**Voltage-dependent T-type calcium channel subunit alpha-1G (Cacna1g), Rattus norvegicus**

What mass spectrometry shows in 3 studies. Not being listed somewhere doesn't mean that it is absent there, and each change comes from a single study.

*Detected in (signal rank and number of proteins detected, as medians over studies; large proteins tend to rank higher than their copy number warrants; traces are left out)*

cerebellum molecular layer [rank 2700 of 5100 (1 study)]

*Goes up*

NHE6 knockout vs wild type, in hippocampus of 8.5-month-old male rats: 1.3× (n=7)

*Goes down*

Tbx18 transduction vs GFP transduction, in neonatal rat ventricular myocytes in culture: 1.3× (n=5)